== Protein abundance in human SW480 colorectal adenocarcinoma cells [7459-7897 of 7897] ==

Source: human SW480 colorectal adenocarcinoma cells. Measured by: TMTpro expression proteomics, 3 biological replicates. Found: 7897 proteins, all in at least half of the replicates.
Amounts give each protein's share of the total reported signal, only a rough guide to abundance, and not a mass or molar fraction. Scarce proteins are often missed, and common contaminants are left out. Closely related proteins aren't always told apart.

Symbol,Accession,Share (ppm),Seen in
TFAP2D,Q7Z6R9,0.98,3/3
PTK6,Q13882,0.98,3/3
ZC3H10,Q96K80,0.98,3/3
RSAD1,Q9HA92,0.98,3/3
GSDME,O60443,0.97,3/3
PIGQ,Q9BRB3,0.97,3/3
MYH4,Q9Y623,0.97,3/3
SLC35F2,Q8IXU6,0.97,3/3
ARHGEF38,Q9NXL2,0.97,3/3
ZNF430,Q9H8G1,0.97,3/3
SC5D,O75845,0.97,3/3
SFMBT1,Q9UHJ3,0.97,3/3
OMA1,Q96E52,0.97,3/3
ZNF696,Q9H7X3,0.96,3/3
TROAP,Q12815,0.96,3/3
CASP9,P55211,0.96,3/3
YDJC,A8MPS7,0.95,3/3
CBX6,O95503,0.95,3/3
IFITM2,Q01629,0.95,3/3
EVI5L,Q96CN4,0.95,3/3
ABL2,P42684,0.94,3/3
FBXO44,Q9H4M3,0.94,3/3
ALMS1,Q8TCU4,0.94,3/3
MICAL1,Q8TDZ2,0.94,3/3
SAV1,Q9H4B6,0.93,3/3
NAA38,Q9BRA0,0.93,3/3
ZNF689,Q96CS4,0.93,3/3
MPHOSPH9,Q99550,0.93,3/3
HYI,Q5T013,0.93,3/3
RXRA,P19793,0.93,3/3
CLK1,P49759,0.92,3/3
CYTH1,Q15438,0.92,3/3
HERPUD1,Q15011,0.92,3/3
APOBEC3F,Q8IUX4,0.92,3/3
DBNDD1,Q9H9R9,0.91,3/3
ABHD6,Q9BV23,0.91,3/3
FLCN,Q8NFG4,0.91,3/3
CEP83,Q9Y592,0.91,3/3
BTN3A2,P78410,0.9,3/3
MST1R,Q04912,0.9,3/3
TMEM143,Q96AN5,0.9,3/3
APBA3,O96018,0.9,3/3
SNX16,P57768,0.9,3/3
PRRG1,O14668,0.9,3/3
CORO2B,Q9UQ03,0.89,3/3
ANK1,P16157,0.89,3/3
TMEM205,Q6UW68,0.89,3/3
KIF5A,Q12840,0.89,3/3
BCDIN3D,Q7Z5W3,0.89,3/3
SEC61A2,Q9H9S3,0.88,3/3
LARP6,Q9BRS8,0.88,3/3
DRAM2,Q6UX65,0.88,3/3
UBXN8,O00124,0.88,3/3
HMGCLL1,Q8TB92,0.88,3/3
C4orf33,Q8N1A6,0.87,3/3
TMCO6,Q96DC7,0.87,3/3
DOCK5,Q9H7D0,0.87,3/3
ZNF761,Q86XN6,0.87,3/3
PDE3B,Q13370,0.87,3/3
SERPINF1,P36955,0.86,3/3
MUC1,P15941,0.86,3/3
OXLD1,Q5BKU9,0.86,3/3
SULT1A1,P50225,0.86,3/3
RNF121,Q9H920,0.86,3/3
PKLR,P30613,0.85,3/3
ZSCAN26,Q16670,0.85,3/3
ARL5B,Q96KC2,0.85,3/3
BOLA1,Q9Y3E2,0.85,3/3
CMTM3,Q96MX0,0.85,3/3
TAPBPL,Q9BX59,0.85,3/3
IFT57,Q9NWB7,0.85,3/3
FAM8A1,Q9UBU6,0.84,3/3
GON4L,Q3T8J9,0.84,3/3
FSD1L,Q9BXM9,0.83,3/3
CA9,Q16790,0.83,3/3
CARD10,Q9BWT7,0.83,3/3
CCSAP,Q6IQ19,0.83,3/3
LAMA3,Q16787,0.82,3/3
CRTC3,Q6UUV7,0.82,3/3
FAM174B,Q3ZCQ3,0.82,3/3
RBM23,Q86U06,0.82,3/3
MCM8,Q9UJA3,0.81,3/3
ZFYVE26,Q68DK2,0.81,3/3
KCTD14,Q9BQ13,0.81,3/3
ICOSLG,O75144,0.81,3/3
FNDC3B,Q53EP0,0.8,3/3
MLXIPL,Q9NP71,0.8,3/3
CEP68,Q76N32,0.8,3/3
KDM7A,Q6ZMT4,0.8,3/3
TOMM6,Q96B49,0.79,3/3
EMC9,Q9Y3B6,0.79,3/3
COX10,Q12887,0.79,3/3
ALDH1A1,P00352,0.79,3/3
SMIM19,Q96E16,0.79,3/3
GPT,P24298,0.79,3/3
MRM1,Q6IN84,0.79,3/3
THTPA,Q9BU02,0.78,3/3
TRAF3,Q13114,0.78,3/3
CTSV,O60911,0.78,3/3
MAP1A,P78559,0.78,3/3
SERPINB2,P05120,0.78,3/3
CDKN2D,P55273,0.77,3/3
TPST1,O60507,0.77,3/3
MRC2,Q9UBG0,0.77,3/3
PLEKHB1,Q9UF11,0.76,3/3
TRIM13,O60858,0.76,3/3
TMEM67,Q5HYA8,0.75,3/3
SDR9C7,Q8NEX9,0.75,3/3
GARRE1,O15063,0.75,3/3
C12orf60,Q5U649,0.75,3/3
TMEM260,Q9NX78,0.75,3/3
ZNF217,O75362,0.74,3/3
SDHC,Q99643,0.74,3/3
EDARADD,Q8WWZ3,0.74,3/3
NBEA,Q8NFP9,0.74,3/3
SERPINE2,P07093,0.74,3/3
GABARAPL1,Q9H0R8,0.74,3/3
FMNL3,Q8IVF7,0.74,3/3
SSH1,Q8WYL5,0.73,3/3
IFT46,Q9NQC8,0.73,3/3
DYM,Q7RTS9,0.73,3/3
KHNYN,O15037,0.73,3/3
QPCT,Q16769,0.72,3/3
TEFM,Q96QE5,0.72,3/3
FXYD6,Q9H0Q3,0.72,3/3
LDLRAP1,Q5SW96,0.71,3/3
NFIX,Q14938,0.71,3/3
ADIPOR1,Q96A54,0.71,3/3
AADAT,Q8N5Z0,0.71,3/3
IL10RB,Q08334,0.7,3/3
ZNF711,Q9Y462,0.7,3/3
ZNF223,Q9UK11,0.7,3/3
TAB3,Q8N5C8,0.69,3/3
RNF149,Q8NC42,0.69,3/3
PITPNM1,O00562,0.69,3/3
GALNT12,Q8IXK2,0.69,3/3
MAD2L1BP,Q15013,0.68,3/3
SLC8A3,P57103,0.68,3/3
DLC1,Q96QB1,0.68,3/3
ABCC2,Q92887,0.68,3/3
NTSR1,P30989,0.67,3/3
TRIB3,Q96RU7,0.67,3/3
PSD2,Q9BQI7,0.67,3/3
IGSF3,O75054,0.66,3/3
BHLHA15,Q7RTS1,0.66,3/3
MFSD2A,Q8NA29,0.66,3/3
SIN3B,O75182,0.66,3/3
OGDHL,Q9ULD0,0.66,3/3
CHPT1,Q8WUD6,0.66,3/3
KIF26A,Q9ULI4,0.65,3/3
CYB5R2,Q6BCY4,0.65,3/3
SV2A,Q7L0J3,0.65,3/3
MX2,P20592,0.65,3/3
CBARP,Q8N350,0.65,3/3
SULT2B1,O00204,0.65,3/3
PRDM16,Q9HAZ2,0.65,3/3
JMJD4,Q9H9V9,0.65,3/3
CFAP97,Q9P2B7,0.64,3/3
IKBKE,Q14164,0.64,3/3
FOXQ1,Q9C009,0.64,3/3
CROCC2,H7BZ55,0.64,3/3
NIPSNAP3B,Q9BS92,0.64,3/3
FKBP1B,P68106,0.64,3/3
MAGI3,Q5TCQ9,0.64,3/3
FAM219A,Q8IW50,0.64,3/3
RPL22L1,Q6P5R6,0.63,3/3
MT3,P25713,0.63,3/3
CDR2,Q01850,0.63,3/3
SYT7,O43581,0.63,3/3
ZNF562,Q6V9R5,0.63,3/3
NUDT7,P0C024,0.63,3/3
LZTR1,Q8N653,0.63,3/3
SPICE1,Q8N0Z3,0.63,3/3
MFSD4B,Q5TF39,0.62,3/3
NEK4,P51957,0.62,3/3
SYN1,P17600,0.62,3/3
NDRG2,Q9UN36,0.61,3/3
RDH12,Q96NR8,0.61,3/3
CCNYL1,Q8N7R7,0.61,3/3
PLD2,O14939,0.61,3/3
YIF1B,Q5BJH7,0.61,3/3
DALRD3,Q5D0E6,0.6,3/3
AIG1,Q9NVV5,0.6,3/3
DNAJC16,Q9Y2G8,0.6,3/3
HEATR5A,Q86XA9,0.6,3/3
DGKH,Q86XP1,0.6,3/3
PHF12,Q96QT6,0.59,3/3
GNG2,P59768,0.59,3/3
KIFC3,Q9BVG8,0.59,3/3
PCSK1N,Q9UHG2,0.59,3/3
TNRC18,O15417,0.59,3/3
FCHO1,O14526,0.58,3/3
ARHGAP39,Q9C0H5,0.58,3/3
CAPN6,Q9Y6Q1,0.58,3/3
IRAG1,Q9Y6F6,0.58,3/3
RNF130,Q86XS8,0.58,3/3
ARB2A,Q8WUF8,0.57,3/3
SLC41A3,Q96GZ6,0.57,3/3
CES2,O00748,0.57,3/3
TFDP2,Q14188,0.57,3/3
MARVELD3,Q96A59,0.56,3/3
ZNF76,P36508,0.56,3/3
CYBA,P13498,0.56,3/3
SP2,Q02086,0.56,3/3
BRDT,Q58F21,0.56,3/3
CCDC138,Q96M89,0.55,3/3
CCDC71,Q8IV32,0.55,3/3
CNOT8,Q9UFF9,0.55,3/3
FAM222B,Q8WU58,0.55,3/3
CELF2,O95319,0.55,3/3
CTDSPL,O15194,0.55,3/3
TSKU,Q8WUA8,0.55,3/3
NT5C3B,Q969T7,0.54,3/3
DPH3,Q96FX2,0.54,3/3
PPP1R14C,Q8TAE6,0.54,3/3
KLHL26,Q53HC5,0.54,3/3
ELF4,Q99607,0.54,3/3
TPST2,O60704,0.54,3/3
MPLKIP,Q8TAP9,0.54,3/3
FANCM,Q8IYD8,0.54,3/3
TBC1D25,Q3MII6,0.53,3/3
PABPC3,Q9H361,0.53,3/3
RNF10,Q8N5U6,0.53,3/3
PRDM15,P57071,0.53,3/3
DYNC2I1,Q8WVS4,0.53,3/3
KDM5B,Q9UGL1,0.53,3/3
TRAF4,Q9BUZ4,0.53,3/3
LCN2,P80188,0.52,3/3
PGAP1,Q75T13,0.52,3/3
ZNF654,Q8IZM8,0.52,3/3
SIRT7,Q9NRC8,0.51,3/3
CR2,P20023,0.51,3/3
ZBTB44,Q8NCP5,0.51,3/3
MREG,Q8N565,0.51,3/3
DZIP3,Q86Y13,0.5,3/3
CRB3,Q9BUF7,0.5,3/3
KAT6B,Q8WYB5,0.5,3/3
TSTD2,Q5T7W7,0.49,3/3
SSBP2,P81877,0.49,3/3
SEMA4D,Q92854,0.49,3/3
NUDT6,P53370,0.49,3/3
TUBA8,Q9NY65,0.48,3/3
XK,P51811,0.48,3/3
DTWD2,Q8NBA8,0.48,3/3
WDR37,Q9Y2I8,0.48,3/3
EEF1AKMT2,Q5JPI9,0.48,3/3
CBLB,Q13191,0.47,3/3
MSRB1,Q9NZV6,0.47,3/3
SLC38A3,Q99624,0.47,3/3
PLCB4,Q15147,0.47,3/3
KDELR1,P24390,0.47,3/3
TBC1D7,Q9P0N9,0.47,3/3
TSPAN1,O60635,0.47,3/3
ZNF547,Q8IVP9,0.47,3/3
SPHK2,Q9NRA0,0.47,3/3
COL18A1,P39060,0.47,3/3
STRIP2,Q9ULQ0,0.47,3/3
SNX24,Q9Y343,0.47,3/3
ST3GAL4,Q11206,0.46,3/3
RIPK4,P57078,0.46,3/3
FAM53B,Q14153,0.46,3/3
ENOX1,Q8TC92,0.46,3/3
MKNK1,Q9BUB5,0.46,3/3
MKRN3,Q13064,0.46,3/3
MX1,P20591,0.45,3/3
GSTO2,Q9H4Y5,0.45,3/3
SELENOK,Q9Y6D0,0.44,3/3
TRPM6,Q9BX84,0.44,3/3
SFR1,Q86XK3,0.44,3/3
RAB40C,Q96S21,0.44,3/3
SETD9,Q8NE22,0.43,3/3
ZNRF1,Q8ND25,0.43,3/3
SKA2,Q8WVK7,0.43,3/3
NDUFA1,O15239,0.43,3/3
UBE2L6,O14933,0.42,3/3
HEXIM2,Q96MH2,0.42,3/3
BTN2A2,Q8WVV5,0.42,3/3
PLXND1,Q9Y4D7,0.42,3/3
IL27RA,Q6UWB1,0.42,3/3
PECR,Q9BY49,0.42,3/3
ZBTB10,Q96DT7,0.41,3/3
KBTBD7,Q8WVZ9,0.41,3/3
LPIN1,Q14693,0.4,3/3
POTEF,A5A3E0,0.4,3/3
DPF1,Q92782,0.4,3/3
TMSB15B,P0CG35,0.4,3/3
WWC3,Q9ULE0,0.4,3/3
SETD5,Q9C0A6,0.4,3/3
SOS2,Q07890,0.39,3/3
VAMP5,O95183,0.39,3/3
P3H3,Q8IVL6,0.39,3/3
SPRED2,Q7Z698,0.39,3/3
CYP2U1,Q7Z449,0.39,3/3
UBE2L5,A0A1B0GUS4,0.39,3/3
ACTA1,P68133,0.39,3/3
MAOA,P21397,0.38,3/3
PMS2CL,Q68D20,0.38,3/3
NDFIP1,Q9BT67,0.38,3/3
CDCA7,Q9BWT1,0.38,3/3
SP5,Q6BEB4,0.38,3/3
CHST12,Q9NRB3,0.38,3/3
ELAPOR2,A8MWY0,0.37,3/3
CLIC5,Q9NZA1,0.37,3/3
ZFYVE28,Q9HCC9,0.37,3/3
GALNT4,Q8N4A0,0.37,3/3
ZNF532,Q9HCE3,0.37,3/3
SUV39H1,O43463,0.37,3/3
E4F1,Q66K89,0.37,3/3
EPC1,Q9H2F5,0.37,3/3
IL18,Q14116,0.36,3/3
ACE,P12821,0.36,3/3
SP140L,Q9H930,0.36,3/3
ABHD5,Q8WTS1,0.36,3/3
RUNDC1,Q96C34,0.35,3/3
AKT3,Q9Y243,0.35,3/3
PREX1,Q8TCU6,0.35,3/3
UBE2W,Q96B02,0.35,3/3
L3MBTL3,Q96JM7,0.35,3/3
PGAP4,Q9BRR3,0.35,3/3
RNF139,Q8WU17,0.34,3/3
DNAJB8,Q8NHS0,0.34,3/3
ALDH3A1,P30838,0.34,3/3
ENTPD4,Q9Y227,0.34,3/3
EPM2A,O95278,0.34,3/3
APBB1,O00213,0.34,3/3
CAV2,P51636,0.33,3/3
PTPRD,P23468,0.33,3/3
VWA2,Q5GFL6,0.33,3/3
SOX12,O15370,0.33,3/3
SGO2,Q562F6,0.32,3/3
DOP1A,Q5JWR5,0.32,3/3
OSBP2,Q969R2,0.32,3/3
SNX11,Q9Y5W9,0.32,3/3
TIGD2,Q4W5G0,0.3,3/3
BRCA2,P51587,0.3,3/3
PNMA1,Q8ND90,0.3,3/3
ZNF69,Q9UC07,0.3,3/3
TRPC4,Q9UBN4,0.3,3/3
FERRY3,Q9NQ89,0.3,3/3
SORCS2,Q96PQ0,0.29,3/3
SASH1,O94885,0.29,3/3
PARD3B,Q8TEW8,0.29,3/3
PGK2,P07205,0.29,3/3
MICAL2,O94851,0.28,3/3
ATXN7L2,Q5T6C5,0.28,3/3
ZNF468,Q5VIY5,0.28,3/3
HOXD9,P28356,0.27,3/3
FAAP20,Q6NZ36,0.27,3/3
TPBG,Q13641,0.27,3/3
CRYL1,Q9Y2S2,0.27,3/3
CRTC2,Q53ET0,0.27,3/3
FBXL8,Q96CD0,0.27,3/3
RAB11FIP5,Q9BXF6,0.27,3/3
USP43,Q70EL4,0.27,3/3
ZNF273,Q14593,0.26,3/3
IL17RB,Q9NRM6,0.26,3/3
XYLT2,Q9H1B5,0.26,3/3
TTC7B,Q86TV6,0.26,3/3
SLC35B1,P78383,0.25,3/3
TPRA1,Q86W33,0.25,3/3
CDK19,Q9BWU1,0.25,3/3
SULT1A3,P0DMM9,0.25,3/3
KLHL12,Q53G59,0.24,3/3
TICRR,Q7Z2Z1,0.24,3/3
ABHD17A,Q96GS6,0.23,3/3
MAP4K2,Q12851,0.23,3/3
AXL,P30530,0.23,3/3
RAP2A,P10114,0.23,3/3
ATP23,Q9Y6H3,0.23,3/3
PROSER1,Q86XN7,0.23,3/3
RPS26P11,Q5JNZ5,0.23,3/3
B4GALT4,O60513,0.22,3/3
CERS5,Q8N5B7,0.21,3/3
TTF1,Q15361,0.21,3/3
LGR6,Q9HBX8,0.21,3/3
EBPL,Q9BY08,0.2,3/3
OXCT2,Q9BYC2,0.2,3/3
MT-ND4,P03905,0.2,3/3
SOX1,O00570,0.2,3/3
PARP10,Q53GL7,0.2,3/3
TTBK2,Q6IQ55,0.2,3/3
PKIG,Q9Y2B9,0.2,3/3
CD14,P08571,0.2,3/3
PLEKHG4,Q58EX7,0.2,3/3
FN1,P02751,0.2,3/3
MTCL3,Q5TF21,0.19,3/3
RIMS1,Q86UR5,0.19,3/3
ZNF324,O75467,0.19,3/3
TIGD1,Q96MW7,0.19,3/3
AIRIM,Q9NX04,0.19,3/3
RNF170,Q96K19,0.19,3/3
FAM210B,Q96KR6,0.18,3/3
AMBRA1,Q9C0C7,0.18,3/3
KHDRBS3,O75525,0.18,3/3
ZNF746,Q6NUN9,0.18,3/3
C1orf43,Q9BWL3,0.18,3/3
LYSMD2,Q8IV50,0.18,3/3
NDUFB2,O95178,0.18,3/3
CYB5D2,Q8WUJ1,0.17,3/3
CLSTN2,Q9H4D0,0.16,3/3
CASP8AP2,Q9UKL3,0.16,3/3
MBD1,Q9UIS9,0.16,3/3
MROH1,Q8NDA8,0.16,3/3
UBXN2A,P68543,0.15,3/3
B4GALT3,O60512,0.14,3/3
JMJD7,P0C870,0.14,3/3
C6orf136,Q5SQH8,0.14,3/3
GAS8,O95995,0.14,3/3
BBLN,Q9BUW7,0.14,3/3
KANSL1,Q7Z3B3,0.14,3/3
SLC30A6,Q6NXT4,0.13,3/3
RGS14,O43566,0.13,3/3
UBE2E2,Q96LR5,0.13,3/3
PIAS1,O75925,0.13,3/3
GNAZ,P19086,0.12,3/3
MYSM1,Q5VVJ2,0.12,3/3
CYP2W1,Q8TAV3,0.12,3/3
ZFPM1,Q8IX07,0.12,3/3
LRIG2,O94898,0.12,3/3
PNPLA2,Q96AD5,0.11,3/3
FANCF,Q9NPI8,0.11,3/3
STARD9,Q9P2P6,0.11,3/3
ATXN7,O15265,0.11,3/3
KIRREL1,Q96J84,0.11,3/3
TBC1D31,Q96DN5,0.1,3/3
LIPT2,A6NK58,0.1,3/3
MYL12A,P19105,0.1,3/3
SREBF2,Q12772,0.099,3/3
RNF166,Q96A37,0.098,3/3
LENG9,Q96B70,0.098,3/3
IGFBP6,P24592,0.087,3/3
ENKD1,Q9H0I2,0.085,3/3
TOX3,O15405,0.082,3/3
KLHDC2,Q9Y2U9,0.06,3/3
TUBGCP5,Q96RT8,0.055,3/3
TMEM106C,Q9BVX2,0.053,3/3
CHFR,Q96EP1,0.048,3/3
SNRK,Q9NRH2,0.013,3/3
PRKCH,P24723,0.0027,2/3